LPE 19:0

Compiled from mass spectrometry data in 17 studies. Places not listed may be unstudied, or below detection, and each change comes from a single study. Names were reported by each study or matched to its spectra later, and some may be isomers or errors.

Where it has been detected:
  liver (Mus musculus); 6 studies
  skeletal muscle (Mus musculus); 2 studies
  kidney (Mus musculus); 2 studies
  blood plasma (Mus musculus); 2 studies
  sciatic nerve (Mus musculus); 2 studies
  skeletal muscle (Danio rerio); 1 study
  prostate (Homo sapiens); 1 study
  heart (Mus musculus); 1 study
  adrenal gland (Mus musculus); 1 study
  small intestine (Mus musculus); 1 study
  retina (Mus musculus); 1 study
  dorsal root ganglion (Mus musculus); 1 study
  supraspinatus muscle (Rattus norvegicus); 1 study
  distal colon (Rattus norvegicus); 1 study
  colon (Rattus norvegicus); 1 study
  intestinal neoplasm (Rattus norvegicus); 1 study

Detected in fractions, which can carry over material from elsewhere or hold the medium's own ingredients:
  frontal cortex, extracellular vesicles (Homo sapiens); 1 study
  skeletal muscle, mitochondria (Mus musculus); 1 study

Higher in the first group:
  tumor vs no tumor, without fish oil — distal colon of rats — 2.7-fold (n=3)

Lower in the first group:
  transverse aortic constriction vs sham, in Pla2g6 wild-type mice — hearts of adult male C57BL/6J mice — 1.8-fold (n=4)